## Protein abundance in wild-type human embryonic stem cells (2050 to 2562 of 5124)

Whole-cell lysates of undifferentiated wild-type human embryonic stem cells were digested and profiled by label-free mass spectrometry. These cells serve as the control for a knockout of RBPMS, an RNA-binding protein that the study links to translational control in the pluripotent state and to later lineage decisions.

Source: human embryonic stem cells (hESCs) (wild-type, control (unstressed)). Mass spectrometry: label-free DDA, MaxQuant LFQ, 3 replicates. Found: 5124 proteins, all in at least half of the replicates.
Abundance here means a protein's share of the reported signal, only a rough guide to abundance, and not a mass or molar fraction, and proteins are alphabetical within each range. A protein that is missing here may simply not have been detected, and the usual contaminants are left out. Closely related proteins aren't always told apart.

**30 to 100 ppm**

| gene name | description |
| --- | --- |
| AASDHPPT | L-aminoadipate-semialdehyde dehydrogenase-phosphopantetheinyl transferase |
| ABCD3 | ATP-binding cassette sub-family D member 3 |
| ABI1 | Abl interactor 1 |
| ABT1 | Activator of basal transcription 1 |
| ACTN4 |  |
| ADAM10 | Disintegrin and metalloproteinase domain-containing protein 10 |
| ADD2 | Beta-adducin |
| ADGRL2 | Adhesion G protein-coupled receptor L2 |
| ADRM1 | Proteasomal ubiquitin receptor ADRM1 |
| AGFG1 | Arf-GAP domain and FG repeat-containing protein 1 |
| AGL | Glycogen debranching enzyme |
| AHNAK | Neuroblast differentiation-associated protein AHNAK |
| AIF1L | Allograft inflammatory factor 1-like |
| AKAP1 | A-kinase anchor protein 1, mitochondrial |
| AKAP17A | A-kinase anchor protein 17A |
| ALDH4A1 | Delta-1-pyrroline-5-carboxylate dehydrogenase, mitochondrial |
| ANAPC1 | Anaphase-promoting complex subunit 1 |
| ANAPC7 | Anaphase-promoting complex subunit 7 |
| ANKFY1 | Rabankyrin-5 |
| ANLN | Anillin |
| ANOS1 | Anosmin-1 |
| AP1M1 | AP-1 complex subunit mu-1 |
| ARAP1 | Arf-GAP with Rho-GAP domain, ANK repeat and PH domain-containing protein 1 |
| ARHGEF1 | Rho guanine nucleotide exchange factor 1 |
| ARHGEF2 | Rho guanine nucleotide exchange factor 2 |
| ARID1B | AT-rich interactive domain-containing protein 1B |
| ARL3 | ADP-ribosylation factor-like protein 3 |
| ARL8B | ADP-ribosylation factor-like protein 8B |
| ARMT1 | Damage-control phosphatase ARMT1 |
| ARPC1B | Actin-related protein 2/3 complex subunit 1B |
| ARRB1 | Beta-arrestin-1 |
| ASH2L | Set1/Ash2 histone methyltransferase complex subunit ASH2 |
| ATAD1 | Outer mitochondrial transmembrane helix translocase |
| ATF7IP | Activating transcription factor 7-interacting protein 1 |
| ATP11C | Phospholipid-transporting ATPase IG |
| ATP1B1 | Sodium/potassium-transporting ATPase subunit beta-1 |
| ATP2B1 | Plasma membrane calcium-transporting ATPase 1 |
| ATP6V0A1 | V-type proton ATPase 116 kDa subunit a 1 |
| ATP6V1H | V-type proton ATPase subunit H |
| ATRX | Transcriptional regulator ATRX |
| B2M | Beta-2-microglobulin |
| BACC1 | BPTF-associated chromatin complex component 1 |
| BAG2 | BAG family molecular chaperone regulator 2 |
| BAZ1A | Bromodomain adjacent to zinc finger domain protein 1A |
| BCAM | Basal cell adhesion molecule |
| BCAP31 | B-cell receptor-associated protein 31 |
| BCKDHA | 2-oxoisovalerate dehydrogenase subunit alpha, mitochondrial |
| BCKDK | Branched-chain alpha-ketoacid dehydrogenase kinase |
| BCL2L13 | Bcl-2-like protein 13 |
| BCR | Breakpoint cluster region protein |
| BRCC3 | Lys-63-specific deubiquitinase BRCC36 |
| BRD8 | Bromodomain-containing protein 8 |
| BUB1B | Mitotic checkpoint serine/threonine-protein kinase BUB1 beta |
| CAMKV | CaM kinase-like vesicle-associated protein |
| CBL | E3 ubiquitin-protein ligase CBL |
| CBX1 | Chromobox protein homolog 1 |
| CCDC124 | Coiled-coil domain-containing protein 124 |
| CCN1 | CCN family member 1 |
| CCN2 | CCN family member 2 |
| CD276 | CD276 antigen |
| CD9 | CD9 antigen |
| CDC16 | Cell division cycle protein 16 homolog |
| CDC23 | Cell division cycle protein 23 homolog |
| CDC27 | Cell division cycle protein 27 homolog |
| CDC42BPB | Serine/threonine-protein kinase MRCK beta |
| CDH3 | Cadherin-3 |
| CDK12 | Cyclin-dependent kinase 12 |
| CDK7 | Cyclin-dependent kinase 7 |
| CDK9 | Cyclin-dependent kinase 9 |
| CDKAL1 | Threonylcarbamoyladenosine tRNA methylthiotransferase |
| CERS2 | Ceramide synthase 2 |
| CHP1 | Calcineurin B homologous protein 1 |
| CISD1 | CDGSH iron-sulfur domain-containing protein 1 |
| CISD2 | CDGSH iron-sulfur domain-containing protein 2 |
| CIT | Citron Rho-interacting kinase |
| CLPTM1 | Putative lipid scramblase CLPTM1 |
| CMC2 | COX assembly mitochondrial protein 2 homolog |
| CNN1 | Calponin-1 |
| CNOT10 | CCR4-NOT transcription complex subunit 10 |
| CNOT2 | CCR4-NOT transcription complex subunit 2 |
| CNOT9 | CCR4-NOT transcription complex subunit 9 |
| COA6 | Cytochrome c oxidase assembly factor 6 homolog |
| COA7 | Cytochrome c oxidase assembly factor 7 |
| COASY | Bifunctional coenzyme A synthase |
| COG1 | Conserved oligomeric Golgi complex subunit 1 |
| COG3 | Conserved oligomeric Golgi complex subunit 3 |
| COIL | Coilin |
| COPS5 | COP9 signalosome complex subunit 5 |
| COPS6 | COP9 signalosome complex subunit 6 |
| COPS7B | COP9 signalosome complex subunit 7b |
| COX6A1 | Cytochrome c oxidase subunit 6A1, mitochondrial |
| CREB1 | Cyclic AMP-responsive element-binding protein 1 |
| CTDSPL2 | CTD small phosphatase-like protein 2 |
| CTNNA2 | Catenin alpha-2 |
| CTSA | Lysosomal protective protein |
| CWC15 | Spliceosome-associated protein CWC15 homolog |
| CWC27 | Spliceosome-associated protein CWC27 homolog |
| CYRIB | CYFIP-related Rac1 interactor B |
| DAG1 | Dystroglycan 1 |
| DARS2 | Aspartate--tRNA ligase, mitochondrial |
| DBNL | Drebrin-like protein |
| DBR1 | Lariat debranching enzyme |
| DCAKD | Dephospho-CoA kinase domain-containing protein |
| DCPS | m7GpppX diphosphatase |
| DCUN1D1 | DCN1-like protein 1 |
| DCUN1D5 | DCN1-like protein 5 |
| DDAH1 | N(G),N(G)-dimethylarginine dimethylaminohydrolase 1 |
| DDI2 | Protein DDI1 homolog 2 |
| DDX31 | ATP-dependent DNA helicase DDX31 |
| DDX41 | Probable ATP-dependent RNA helicase DDX41 |
| DDX51 | ATP-dependent RNA helicase DDX51 |
| DECR1 | 2,4-dienoyl-CoA reductase [(3E)-enoyl-CoA-producing], mitochondrial |
| DHRS4 | Dehydrogenase/reductase SDR family member 4 |
| DHX33 | ATP-dependent RNA helicase DHX33 |
| DHX38 | Pre-mRNA-splicing factor ATP-dependent RNA helicase PRP16 |
| DLG3 | Disks large homolog 3 |
| DLGAP5 | Disks large-associated protein 5 |
| DNAAF2 | Protein kintoun |
| DNAJC9 | DnaJ homolog subfamily C member 9 |
| DYNC1I2 | Cytoplasmic dynein 1 intermediate chain 2 |
| DYNLRB1 | Dynein light chain roadblock-type 1 |
| DYNLT1 | Dynein light chain Tctex-type 1 |
| EDIL3 | EGF-like repeat and discoidin I-like domain-containing protein 3 |
| EED | Polycomb protein EED |
| EFHD2 | EF-hand domain-containing protein D2 |
| EIF2AK4 | eIF-2-alpha kinase GCN2 |
| EIF2B2 | Translation initiation factor eIF2B subunit beta |
| EIF2B4 | Translation initiation factor eIF2B subunit delta |
| ELP2 | Elongator complex protein 2 |
| EMC8 | ER membrane protein complex subunit 8 |
| ENO2 | Gamma-enolase |
| ENOPH1 | Enolase-phosphatase E1 |
| ENY2 | Transcription and mRNA export factor ENY2 |
| EPB41L5 | Band 4.1-like protein 5 |
| EPS15 | Epidermal growth factor receptor substrate 15 |
| ERAP1 | Endoplasmic reticulum aminopeptidase 1 |
| ERCC2 | General transcription and DNA repair factor IIH helicase subunit XPD |
| ERLIN1 | Erlin-1 |
| ESYT2 | Extended synaptotagmin-2 |
| ETHE1 | Persulfide dioxygenase ETHE1, mitochondrial |
| EXOC8 | Exocyst complex component 8 |
| EXOSC5 | Exosome complex component RRP46 |
| FADS1 | Acyl-CoA (8-3)-desaturase |
| FAM169A | Soluble lamin-associated protein of 75 kDa |
| FANCD2 | Fanconi anemia group D2 protein |
| FBLIM1 | Filamin-binding LIM protein 1 |
| FBLN1 | Fibulin-1 |
| FBXO2 | F-box only protein 2 |
| FGD4 | FYVE, RhoGEF and PH domain-containing protein 4 |
| FKBP5 | Peptidyl-prolyl cis-trans isomerase FKBP5 |
| FNBP1L | Formin-binding protein 1-like |
| FZD7 | Frizzled-7 |
| GADD45GIP1 | Large ribosomal subunit protein mL64 |
| GALNT2 | Polypeptide N-acetylgalactosaminyltransferase 2 |
| GALNT7 | N-acetylgalactosaminyltransferase 7 |
| GATAD2B | Transcriptional repressor p66-beta |
| GBA1 | Lysosomal acid glucosylceramidase |
| GEMIN4 | Gem-associated protein 4 |
| GFPT2 | Glutamine--fructose-6-phosphate aminotransferase [isomerizing] 2 |
| GMFB | Glia maturation factor beta |
| GNG12 | Guanine nucleotide-binding protein G(I)/G(S)/G(O) subunit gamma-12 |
| GNL3L | Guanine nucleotide-binding protein-like 3-like protein |
| GOLGA4 | Golgin subfamily A member 4 |
| GOLM1 | Golgi membrane protein 1 |
| GOSR1 | Golgi SNAP receptor complex member 1 |
| GPAM | Glycerol-3-phosphate acyltransferase 1, mitochondrial |
| GPATCH4 | G patch domain-containing protein 4 |
| GPX8 | Probable glutathione peroxidase 8 |
| GRIPAP1 | GRIP1-associated protein 1 |
| GSN | Gelsolin |
| GTF2F1 | General transcription factor IIF subunit 1 |
| GTF2F2 | General transcription factor IIF subunit 2 |
| HAX1 | HCLS1-associated protein X-1 |
| HDGFL3 | Hepatoma-derived growth factor-related protein 3 |
| HGS | Hepatocyte growth factor-regulated tyrosine kinase substrate |
| HIBADH | 3-hydroxyisobutyrate dehydrogenase, mitochondrial |
| HIGD1A | HIG1 domain family member 1A, mitochondrial |
| HLA-C | HLA class I histocompatibility antigen, C alpha chain |
| HM13 | Signal peptide peptidase |
| HMMR | Hyaluronan mediated motility receptor |
| HMOX2 | Heme oxygenase 2 |
| HSPA13 | Heat shock 70 kDa protein 13 |
| HSPBP1 | Hsp70-binding protein 1 |
| HTATIP2 | Protein HTATIP2 |
| ILKAP | Integrin-linked kinase-associated serine/threonine phosphatase 2C |
| IMP4 | U3 small nucleolar ribonucleoprotein protein IMP4 |
| INTS10 | Integrator complex subunit 10 |
| INTS13 | Integrator complex subunit 13 |
| INTS7 | Integrator complex subunit 7 |
| IRF2BPL | Probable E3 ubiquitin-protein ligase IRF2BPL |
| ISOC2 | Isochorismatase domain-containing protein 2 |
| IST1 | IST1 homolog |
| ITGA5 | Integrin alpha-5 |
| ITGB5 | Integrin beta-5 |
| ITSN1 | Intersectin-1 |
| KDM2B | Lysine-specific demethylase 2B |
| KDM5B | Lysine-specific demethylase 5B |
| KDM5C | Lysine-specific demethylase 5C |
| KIF20A | Kinesin-like protein KIF20A |
| KLHL7 | Kelch-like protein 7 |
| KMT2B | Histone-lysine N-methyltransferase 2B |
| KRI1 | Protein KRI1 homolog |
| L2HGDH | L-2-hydroxyglutarate dehydrogenase, mitochondrial |
| LAMB2 | Laminin subunit beta-2 |
| LAMTOR1 | Ragulator complex protein LAMTOR1 |
| LAMTOR2 | Ragulator complex protein LAMTOR2 |
| LAMTOR5 | Ragulator complex protein LAMTOR5 |
| LARP4 | La-related protein 4 |
| LBR | Delta(14)-sterol reductase LBR |
| LCK | Tyrosine-protein kinase Lck |
| LEMD2 | LEM domain-containing protein 2 |
| LEO1 | RNA polymerase-associated protein LEO1 |
| LMAN1 | Protein ERGIC-53 |
| LPP | Lipoma-preferred partner |
| LSM14B | Protein LSM14 homolog B |
| LSR | Lipolysis-stimulated lipoprotein receptor |
| MAD2L2 | Mitotic spindle assembly checkpoint protein MAD2B |
| MAN2A1 | Alpha-mannosidase 2 |
| MAP1LC3B/MAP1LC3B2/MAP1LC3A | Microtubule-associated protein 1 light chain 3 beta |
| MAPK1 | Mitogen-activated protein kinase 1 |
| MAPRE2 | Microtubule-associated protein RP/EB family member 2 |
| MARK2 | Serine/threonine-protein kinase MARK2 |
| MCM3AP | Germinal-center associated nuclear protein |
| MED14 | Mediator of RNA polymerase II transcription subunit 14 |
| METTL3 | N(6)-adenosine-methyltransferase catalytic subunit METTL3 |
| MEX3D/MEX3B | RNA-binding protein MEX3D |
| MFF | Mitochondrial fission factor |
| MFN2 | Mitofusin-2 |
| MIA3 | Transport and Golgi organization protein 1 homolog |
| MID1 | E3 ubiquitin-protein ligase Midline-1 |
| MINPP1 | Multiple inositol polyphosphate phosphatase 1 |
| MLH1 | DNA mismatch repair protein Mlh1 |
| MORF4L2 | Mortality factor 4-like protein 2 |
| MPG | DNA-3-methyladenine glycosylase |
| MPST | 3-mercaptopyruvate sulfurtransferase |
| MRPL1 | Large ribosomal subunit protein uL1m |
| MRPL16 | Large ribosomal subunit protein uL16m |
| MRPL17 | Large ribosomal subunit protein bL17m |
| MRPL23 | Large ribosomal subunit protein uL23m |
| MRPL28 | Large ribosomal subunit protein bL28m |
| MRPL3 | Large ribosomal subunit protein uL3m |
| MRPL38 | Large ribosomal subunit protein mL38 |
| MRPL46 | Large ribosomal subunit protein mL46 |
| MRPL50 | Large ribosomal subunit protein mL50 |
| MRPL57 | Large ribosomal subunit protein mL63 |
| MRPL58 | Large ribosomal subunit protein mL62 |
| MRPS10 | Small ribosomal subunit protein uS10m |
| MRPS16 | Small ribosomal subunit protein bS16m |
| MRPS18B | Small ribosomal subunit protein mS40 |
| MRPS2 | Small ribosomal subunit protein uS2m |
| MRPS25 | Small ribosomal subunit protein mS25 |
| MRPS34 | Small ribosomal subunit protein mS34 |
| MRPS5 | Small ribosomal subunit protein uS5m |
| MRPS6 | Small ribosomal subunit protein bS6m |
| MSI1 | RNA-binding protein Musashi homolog 1 |
| MTCH1 | Mitochondrial carrier homolog 1 |
| MTOR | Serine/threonine-protein kinase mTOR |
| MTPN | Myotrophin |
| MYCBP | c-Myc-binding protein |
| MYO1E | Unconventional myosin-Ie |
| MYO5A | Unconventional myosin-Va |
| MYO6 | Unconventional myosin-VI |
| NAA10 | N-alpha-acetyltransferase 10 |
| NAF1 | H/ACA ribonucleoprotein complex non-core subunit NAF1 |
| NAGA | Alpha-N-acetylgalactosaminidase |
| NANS | N-acetylneuraminate-9-phosphate synthase |
| NARS2 | Asparaginyl-tRNA synthetase |
| NCBP2 | Nuclear cap-binding protein subunit 2 |
| NDC1 | Nucleoporin NDC1 |
| NDUFA13 | NADH dehydrogenase [ubiquinone] 1 alpha subcomplex subunit 13 |
| NDUFA2 | NADH dehydrogenase [ubiquinone] 1 alpha subcomplex subunit 2 |
| NDUFA9 | NADH dehydrogenase [ubiquinone] 1 alpha subcomplex subunit 9, mitochondrial |
| NDUFAF3 | NADH dehydrogenase [ubiquinone] 1 alpha subcomplex assembly factor 3 |
| NDUFB4 | NADH dehydrogenase [ubiquinone] 1 beta subcomplex subunit 4 |
| NDUFB9 | NADH dehydrogenase [ubiquinone] 1 beta subcomplex subunit 9 |
| NECTIN2 | Nectin-2 |
| NELFCD | Negative elongation factor C/D |
| NELFE | Negative elongation factor E |
| NFU1 | NFU1 iron-sulfur cluster scaffold homolog, mitochondrial |
| NKRF | NF-kappa-B-repressing factor |
| NOS1AP | Carboxyl-terminal PDZ ligand of neuronal nitric oxide synthase protein |
| NPLOC4 | Nuclear protein localization protein 4 homolog |
| NQO1 | NAD(P)H dehydrogenase [quinone] 1 |
| NSD1 | Histone-lysine N-methyltransferase, H3 lysine-36 specific |
| NT5DC1 | 5'-nucleotidase domain-containing protein 1 |
| NTPCR | Cancer-related nucleoside-triphosphatase |
| NUCB1 | Nucleobindin-1 |
| NUDT16L1 | Tudor-interacting repair regulator protein |
| NUMB | Protein numb homolog |
| NXN | Nucleoredoxin |
| OCLN | Occludin |
| ORC2 | Origin recognition complex subunit 2 |
| ORC4 | Origin recognition complex subunit 4 |
| ORC5 | Origin recognition complex subunit 5 |
| PACSIN3 | Protein kinase C and casein kinase substrate in neurons protein 3 |
| PAK2 | Serine/threonine-protein kinase PAK 2 |
| PARD6B | Partitioning defective 6 homolog beta |
| PAWR | PRKC apoptosis WT1 regulator protein |
| PC | Pyruvate carboxylase, mitochondrial |
| PDAP1 | 28 kDa heat- and acid-stable phosphoprotein |
| PDCD10 | Programmed cell death protein 10 |
| PDCL3 | Phosducin-like protein 3 |
| PDHX | Pyruvate dehydrogenase protein X component, mitochondrial |
| PDIA5 | Protein disulfide-isomerase A5 |
| PDLIM5 | PDZ and LIM domain protein 5 |
| PDPR | Pyruvate dehydrogenase phosphatase regulatory subunit, mitochondrial |
| PDXK | Pyridoxal kinase |
| PFDN5 | Prefoldin subunit 5 |
| PFN2 | Profilin |
| PGP | Glycerol-3-phosphate phosphatase |
| PI4KA | Phosphatidylinositol 4-kinase alpha |
| PIN4 | Peptidyl-prolyl cis-trans isomerase NIMA-interacting 4 |
| PINX1 | PIN2/TERF1-interacting telomerase inhibitor 1 |
| PKP2 | Plakophilin-2 |
| PLBD2 | Putative phospholipase B-like 2 |
| PLS1 | Plastin-1 |
| PLTP | Phospholipid transfer protein |
| PML | Protein PML |
| POFUT1 | GDP-fucose protein O-fucosyltransferase 1 |
| POGLUT1 | Protein O-glucosyltransferase 1 |
| POGLUT2 | Protein O-glucosyltransferase 2 |
| POLD2 | DNA polymerase delta subunit 2 |
| POLDIP2 | Polymerase delta-interacting protein 2 |
| POLR2I | DNA-directed RNA polymerase II subunit RPB9 |
| POLR2J/POLR2J3 | DNA-directed RNA polymerase II subunit RPB11-a |
| POLR3A | DNA-directed RNA polymerase III subunit RPC1 |
| POLRMT | DNA-directed RNA polymerase, mitochondrial |
| POU2F1/POU2F3/POU2F2 | POU domain, class 2, transcription factor 1 |
| PPID | Peptidyl-prolyl cis-trans isomerase D |
| PPIF | Peptidyl-prolyl cis-trans isomerase F, mitochondrial |
| PPIH | Peptidyl-prolyl cis-trans isomerase H |
| PPIL3 | Peptidyl-prolyl cis-trans isomerase-like 3 |
| PPIL4 | Peptidyl-prolyl cis-trans isomerase-like 4 |
| PPM1B | Protein phosphatase 1B |
| PPME1 | Protein phosphatase methylesterase 1 |
| PPP1R2/PPP1R2B | Protein phosphatase inhibitor 2 |
| PPP1R7 | Protein phosphatase 1 regulatory subunit 7 |
| PPP1R8 | Nuclear inhibitor of protein phosphatase 1 |
| PPP1R9A | Neurabin-1 |
| PPP2R1B | Serine/threonine-protein phosphatase 2A 65 kDa regulatory subunit A beta isoform |
| PPP2R5E | Serine/threonine-protein phosphatase 2A 56 kDa regulatory subunit epsilon isoform |
| PPP3CA | Protein phosphatase 3 catalytic subunit alpha |
| PPP6C | Serine/threonine-protein phosphatase 6 catalytic subunit |
| PQBP1 | Polyglutamine-binding protein 1 |
| PRIM1 | DNA primase small subunit |
| PRKACA | cAMP-dependent protein kinase catalytic subunit alpha |
| PRKAR1A | cAMP-dependent protein kinase type I-alpha regulatory subunit |
| PRKD2 | Serine/threonine-protein kinase D2 |
| PRKRA | Interferon-inducible double-stranded RNA-dependent protein kinase activator A |
| PRORP | Mitochondrial ribonuclease P catalytic subunit |
| PRRC1 | Protein PRRC1 |
| PRXL2A | Peroxiredoxin-like 2A |
| PSMF1 | Proteasome inhibitor PI31 subunit |
| PSMG1 | Proteasome assembly chaperone 1 |
| PSPH | Phosphoserine phosphatase |
| PTPA | Serine/threonine-protein phosphatase 2A activator |
| PTPRF | Receptor-type tyrosine-protein phosphatase F |
| PYGL | Glycogen phosphorylase, liver form |
| PYM1 | Partner of Y14 and mago |
| Q6ZTK2 | Putative uncharacterized protein LOC400499 |
| QPRT | Nicotinate-nucleotide pyrophosphorylase [carboxylating] |
| QRICH1 | Transcriptional regulator QRICH1 |
| QRSL1 | Glutamyl-tRNA(Gln) amidotransferase subunit A, mitochondrial |
| QSOX1 | Sulfhydryl oxidase 1 |
| RAB11FIP1 | Rab11 family-interacting protein 1 |
| RAB1B/RAB1C | Ras-related protein Rab-1B |
| RAB21 | Ras-related protein Rab-21 |
| RAB8A | Ras-related protein Rab-8A |
| RAB9A | Ras-related protein Rab-9A |
| RACGAP1 | Rac GTPase-activating protein 1 |
| RAP2B | Ras-related protein Rap-2b |
| RBBP5 | Retinoblastoma-binding protein 5 |
| RBBP6 | E3 ubiquitin-protein ligase RBBP6 |
| RBM42 | RNA-binding protein 42 |
| RBM47 | RNA-binding protein 47 |
| RBM7 | RNA-binding protein 7 |
| REEP5 | Receptor expression-enhancing protein 5 |
| REXO4 | RNA exonuclease 4 |
| RHEB | GTP-binding protein Rheb |
| RHOT2 | Mitochondrial Rho GTPase 2 |
| RMC1 | Regulator of MON1-CCZ1 complex |
| RNF20 | E3 ubiquitin-protein ligase BRE1A |
| RNF40 | E3 ubiquitin-protein ligase BRE1B |
| ROCK1 | Rho-associated protein kinase 1 |
| RPAP3 | RNA polymerase II-associated protein 3 |
| RPL22L1 | Ribosomal protein eL22-like |
| RPS6KA1 | Ribosomal protein S6 kinase alpha-1 |
| RRP8 | Ribosomal RNA-processing protein 8 |
| RSL24D1 | Probable ribosome biogenesis protein RLP24 |
| RSU1 | Ras suppressor protein 1 |
| RTF1 | RNA polymerase-associated protein RTF1 homolog |
| SCAF1 | Splicing factor, arginine/serine-rich 19 |
| SCAF11 | Protein SCAF11 |
| SCARB2 | Lysosome membrane protein 2 |
| SCRN1 | Secernin-1 |
| SDCBP | Syntenin-1 |
| SDF2L1 | Stromal cell-derived factor 2-like protein 1 |
| SEC61G | Protein transport protein Sec61 subunit gamma |
| SENP3 | Sentrin-specific protease 3 |
| SEPTIN6 | Septin-6 |
| SETD2 | Histone-lysine N-methyltransferase SETD2 |
| SETD3 | Actin-histidine N-methyltransferase |
| SFSWAP | Splicing factor, suppressor of white-apricot homolog |
| SGPL1 | Sphingosine-1-phosphate lyase 1 |
| SH3BGRL | Adapter SH3BGRL |
| SH3PXD2B | SH3 and PX domain-containing protein 2B |
| SHANK2 | SH3 and multiple ankyrin repeat domains protein 2 |
| SHPK | Sedoheptulokinase |
| SINHCAF | SIN3-HDAC complex-associated factor |
| SLC25A4 | ADP/ATP translocase 1 |
| SLC38A1 | Sodium-coupled neutral amino acid symporter 1 |
| SLC39A10 | Zinc transporter ZIP10 |
| SLC7A5 | Large neutral amino acids transporter small subunit 1 |
| SMARCC2 | SWI/SNF complex subunit SMARCC2 |
| SMC5 | Structural maintenance of chromosomes protein 5 |
| SMN1 | Survival motor neuron protein |
| SMPDL3B | Acid sphingomyelinase-like phosphodiesterase 3b |
| SNRPB2 | U2 small nuclear ribonucleoprotein B'' |
| SNRPG/SNRPGP15 | Small nuclear ribonucleoprotein G |
| SNX3 | Sorting nexin-3 |
| SNX5 | Sorting nexin-5 |
| SNX6 | Sorting nexin-6 |
| SNX9 | Sorting nexin-9 |
| SPCS1 | Signal peptidase complex subunit 1 |
| SPCS3 | Signal peptidase complex subunit 3 |
| SPG7 | Mitochondrial inner membrane m-AAA protease component paraplegin |
| SPIN1 | Spindlin-1 |
| SPOUT1 | 28S rRNA (uridine-N(3))-methyltransferase |
| SRBD1 | S1 RNA-binding domain-containing protein 1 |
| SRSF5 | Serine/arginine-rich splicing factor 5 |
| STAM | Signal transducing adapter molecule 1 |
| STRN3 | Striatin-3 |
| STXBP1 | Syntaxin-binding protein 1 |
| STXBP2 | Syntaxin-binding protein 2 |
| SUMF2 | Inactive C-alpha-formylglycine-generating enzyme 2 |
| SUPV3L1 | ATP-dependent RNA helicase SUPV3L1, mitochondrial |
| SURF6 | Surfeit locus protein 6 |
| SUZ12 | Polycomb protein SUZ12 |
| SWAP70 | Switch-associated protein 70 |
| TACC3 | Transforming acidic coiled-coil-containing protein 3 |
| TAF1C | TATA box-binding protein-associated factor RNA polymerase I subunit C |
| TARS2 | Threonine--tRNA ligase, mitochondrial |
| TASOR | Protein TASOR |
| TBC1D15 | TBC1 domain family member 15 |
| TBCB | Tubulin-folding cofactor B |
| TBCE | Tubulin-specific chaperone E |
| TBL1XR1 | F-box-like/WD repeat-containing protein TBL1XR1 |
| TCF20 | Transcription factor 20 |
| TERF1 | Telomeric repeat-binding factor 1 |
| TFB1M | Dimethyladenosine transferase 1, mitochondrial |
| TFB2M | Dimethyladenosine transferase 2, mitochondrial |
| TFCP2 | Alpha-globin transcription factor CP2 |
| TFG | Protein TFG |
| THOC7 | THO complex subunit 7 |
| THUMPD1 | THUMP domain-containing protein 1 |
| TLE1/TLE4 | Transducin-like enhancer protein 1 |
| TM9SF3 | Transmembrane 9 superfamily member 3 |
| TMED9 | Transmembrane emp24 domain-containing protein 9 |
| TMEM11 | Transmembrane protein 11, mitochondrial |
| TMEM214 | Transmembrane protein 214 |
| TMF1 | TATA element modulatory factor |
| TOMM34 | Mitochondrial import receptor subunit TOM34 |
| TOMM5 | Mitochondrial import receptor subunit TOM5 homolog |
| TRAPPC3 | Trafficking protein particle complex subunit 3 |
| TRIM33 | E3 ubiquitin-protein ligase TRIM33 |
| TRIP11 | Thyroid receptor-interacting protein 11 |
| TRMT1L | tRNA (guanine(27)-N(2))-dimethyltransferase |
| TSNAX | Translin-associated protein X |
| TTC13 | Tetratricopeptide repeat protein 13 |
| TTC19 | Tetratricopeptide repeat protein 19, mitochondrial |
| TUBA1C | Tubulin alpha-1C chain |
| TXNL4A | Thioredoxin-like protein 4A |
| UBA3 | NEDD8-activating enzyme E1 catalytic subunit |
| UBE2G1 | Ubiquitin-conjugating enzyme E2 G1 |
| UBE2M | NEDD8-conjugating enzyme Ubc12 |
| UBE2V1 | Ubiquitin-conjugating enzyme E2 variant 1 |
| UBE3A | Ubiquitin-protein ligase E3A |
| UBE4A | Ubiquitin conjugation factor E4 A |
| UBE4B | Ubiquitin conjugation factor E4 B |
| UBLCP1 | Ubiquitin-like domain-containing CTD phosphatase 1 |
| UBQLN4 | Ubiquilin-4 |
| UBXN7 | UBX domain-containing protein 7 |
| UCHL3 | Ubiquitin carboxyl-terminal hydrolase isozyme L3 |
| UFD1 | Ubiquitin recognition factor in ER-associated degradation protein 1 |
| UFM1 | Ubiquitin-fold modifier 1 |
| UFSP2 | Ufm1-specific protease 2 |
| UQCRH | Cytochrome b-c1 complex subunit 6, mitochondrial |
| UQCRQ | Cytochrome b-c1 complex subunit 8 |
| UROD | Uroporphyrinogen decarboxylase |
| USP15 | Ubiquitin carboxyl-terminal hydrolase 15 |
| USP28 | Ubiquitin carboxyl-terminal hydrolase 28 |
| USP36 | Ubiquitin carboxyl-terminal hydrolase 36 |
| USP48 | Ubiquitin carboxyl-terminal hydrolase 48 |
| VAC14 | Protein VAC14 homolog |
| VPS29 | Vacuolar protein sorting-associated protein 29 |
| VPS4A | Vacuolar protein sorting-associated protein 4A |
| VTA1 | Vacuolar protein sorting-associated protein VTA1 homolog |
| VWA8 | von Willebrand factor A domain-containing protein 8 |
| WAPL | Wings apart-like protein homolog |
| WDFY1 | WD repeat and FYVE domain-containing protein 1 |
| WDR44 | WD repeat-containing protein 44 |
| WDR45B | WD repeat domain phosphoinositide-interacting protein 3 |
| WDR82 | WD repeat-containing protein 82 |
| XPNPEP1 | Xaa-Pro aminopeptidase 1 |
| YME1L1 | ATP-dependent zinc metalloprotease YME1L1 |
| YTHDF3 | YTH domain-containing family protein 3 |
| ZIC2 | Zinc finger protein ZIC 2 |
| ZMPSTE24 | CAAX prenyl protease 1 homolog |
| ZNF217 | Zinc finger protein 217 |
| ZNF280C | Zinc finger protein 280C |
| ZNF512 | Zinc finger protein 512 |
| ZNF687 | Zinc finger protein 687 |
| ZRANB2 | Zinc finger Ran-binding domain-containing protein 2 |